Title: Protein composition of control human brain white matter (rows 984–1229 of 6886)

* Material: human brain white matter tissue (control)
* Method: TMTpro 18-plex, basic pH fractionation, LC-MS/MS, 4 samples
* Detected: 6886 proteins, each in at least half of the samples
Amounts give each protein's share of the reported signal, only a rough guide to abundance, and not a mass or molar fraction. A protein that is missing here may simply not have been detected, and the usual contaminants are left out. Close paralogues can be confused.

* RPL23  230 ppm
* PSMA2  230 ppm
* SRGAP3  230 ppm
* CHCHD3  230 ppm
* VPS52  230 ppm
* RAPGEF2  230 ppm
* KLC2  230 ppm
* NFS1  230 ppm
* MAPK3  230 ppm
* RHOG  230 ppm
* VPS29  230 ppm
* APOE  230 ppm
* ITGAV  230 ppm
* CSDE1  230 ppm
* UBE2N  220 ppm
* ATP5ME  220 ppm
* HMOX2  220 ppm
* SFPQ  220 ppm
* ELAVL2  220 ppm
* GNAQ  220 ppm
* ARPC5L  220 ppm
* ASPA  220 ppm
* TARS1  220 ppm
* TNPO2  220 ppm
* SEC31A  220 ppm
* SLC8A1  220 ppm
* ADH5  220 ppm
* PPIF  220 ppm
* TFG  220 ppm
* MGST3  220 ppm
* AMPD2  220 ppm
* NADK2  220 ppm
* PITRM1  220 ppm
* GPX4  220 ppm
* PSMA1  220 ppm
* ATP2B3  220 ppm
* GUCY1B1  220 ppm
* ETFA  220 ppm
* BLMH  220 ppm
* DCLK2  220 ppm
* HAPLN4  220 ppm
* RUVBL1  220 ppm
* NANS  220 ppm
* RASAL1  220 ppm
* TANC2  220 ppm
* HEBP1  220 ppm
* PTGES2  220 ppm
* LRSAM1  220 ppm
* OSBP  220 ppm
* HSDL2  220 ppm
* IARS1  220 ppm
* GPX1  220 ppm
* FBN1  220 ppm
* GNPDA1  220 ppm
* HNRNPH3  220 ppm
* FYN  220 ppm
* TOP2B  220 ppm
* MYOF  220 ppm
* TNS1  220 ppm
* BCAS3  220 ppm
* EPN1  210 ppm
* ESYT2  210 ppm
* VPS11  210 ppm
* ETFDH  210 ppm
* PLAA  210 ppm
* CFH  210 ppm
* CHL1  210 ppm
* RPS3A  210 ppm
* SLC25A4  210 ppm
* CUL5  210 ppm
* VTA1  210 ppm
* MYLK  210 ppm
* CPNE5  210 ppm
* KLC1  210 ppm
* TIMM44  210 ppm
* ACOT1  210 ppm
* MRAS  210 ppm
* NHERF1  210 ppm
* OTUB1  210 ppm
* DNAJB1  210 ppm
* RAB3GAP1  210 ppm
* APEH  210 ppm
* SNX6  210 ppm
* MTPN  210 ppm
* ANK1  210 ppm
* ACAN  210 ppm
* RPN1  210 ppm
* DNAJB4  210 ppm
* RPA1  210 ppm
* DNAJC11  210 ppm
* AP2S1  210 ppm
* XPNPEP1  210 ppm
* OGA  210 ppm
* RABGGTA  210 ppm
* GSS  210 ppm
* LASP1  210 ppm
* CLTA  210 ppm
* INPP1  210 ppm
* UBE2L3  210 ppm
* PPT1  210 ppm
* SLC4A10  210 ppm
* CRYL1  210 ppm
* NOMO2  210 ppm
* SUGT1  210 ppm
* FLOT2  210 ppm
* DIRAS1  210 ppm
* GCLC  210 ppm
* PFAS  210 ppm
* ARHGAP26  210 ppm
* EIF4G3  210 ppm
* CAMK2G  210 ppm
* NAP1L4  210 ppm
* DNAJA1  210 ppm
* PSMC6  210 ppm
* MTCH1  210 ppm
* GABARAPL2  210 ppm
* RAP1GAP  210 ppm
* ATP6AP1  210 ppm
* OAT  210 ppm
* FABP7  210 ppm
* MON2  210 ppm
* HGS  210 ppm
* GPS1  210 ppm
* RPL4  210 ppm
* IMPA1  210 ppm
* RABEP1  200 ppm
* RPL3  200 ppm
* CADPS2  200 ppm
* CRKL  200 ppm
* MAP1S  200 ppm
* GDAP1  200 ppm
* CRTAC1  200 ppm
* RHOT1  200 ppm
* VPS13D  200 ppm
* PIP4K2B  200 ppm
* CDC37  200 ppm
* HNRNPH2  200 ppm
* GLG1  200 ppm
* SNX2  200 ppm
* DIP2C  200 ppm
* IDH1  200 ppm
* CSTB  200 ppm
* SPAG9  200 ppm
* NUTF2  200 ppm
* BAG6  200 ppm
* OPALIN  200 ppm
* RPLP0  200 ppm
* AGK  200 ppm
* PIN1  200 ppm
* UQCRFS1  200 ppm
* H1-4  200 ppm
* PNPT1  200 ppm
* RABL6  200 ppm
* NDRG4  200 ppm
* ICAM5  200 ppm
* MARK2  200 ppm
* DPP7  200 ppm
* PLIN3  200 ppm
* PTPRS  200 ppm
* CPT2  200 ppm
* EXOC7  200 ppm
* CLSTN1  200 ppm
* ITGB1  200 ppm
* KYAT3  200 ppm
* EHD1  200 ppm
* STOML2  200 ppm
* GABRB2  200 ppm
* CUL4B  200 ppm
* EXOC4  200 ppm
* TRIM28  200 ppm
* SH3BGRL2  200 ppm
* STX12  200 ppm
* CTTN  200 ppm
* AKR1C3  200 ppm
* COPG1  200 ppm
* JAM3  200 ppm
* SF3B3  200 ppm
* NDUFB6  200 ppm
* DGKB  200 ppm
* SRSF1  200 ppm
* SKIC2  200 ppm
* EIF3B  200 ppm
* VPS51  200 ppm
* ACOT13  200 ppm
* PLPBP  200 ppm
* SLK  200 ppm
* ACSL1  200 ppm
* SPARCL1  200 ppm
* ARHGAP35  200 ppm
* RASGRF2  200 ppm
* FHL1  200 ppm
* NDUFS3  200 ppm
* WDR47  200 ppm
* MLC1  200 ppm
* STAT1  200 ppm
* PALS2  200 ppm
* RPL5  200 ppm
* DCUN1D1  190 ppm
* CDH13  190 ppm
* CAMKK2  190 ppm
* KARS1  190 ppm
* RPS24  190 ppm
* GTF2I  190 ppm
* DMTN  190 ppm
* EIF5  190 ppm
* HSPB1  190 ppm
* SEPTIN6  190 ppm
* EIF2S3  190 ppm
* CEP170  190 ppm
* TRAPPC10  190 ppm
* GRIN1  190 ppm
* DNAJC13  190 ppm
* TBC1D9B  190 ppm
* CARNS1  190 ppm
* GABBR2  190 ppm
* FNBP1  190 ppm
* RPSA  190 ppm
* PTPRF  190 ppm
* ILK  190 ppm
* ATG7  190 ppm
* HPCAL4  190 ppm
* RELCH  190 ppm
* CTBP1  190 ppm
* CLU  190 ppm
* TGM2  190 ppm
* DHX30  190 ppm
* S100B  190 ppm
* ADAM23  190 ppm
* PLXNA2  190 ppm
* RNPEP  190 ppm
* NDUFA8  190 ppm
* SYT12  190 ppm
* E7ENQ6 (Complex I-B16.6)  190 ppm
* BSG  190 ppm
* COPB1  190 ppm
* CCDC6  190 ppm
* TXNRD1  190 ppm
* TFAM  190 ppm
* RCN2  190 ppm
* LRRC47  190 ppm
* TOM1L2  190 ppm
* PLXNB1  190 ppm
* WNK1  190 ppm
* SLC27A4  190 ppm
* NDUFS6  190 ppm
* MYL12B  190 ppm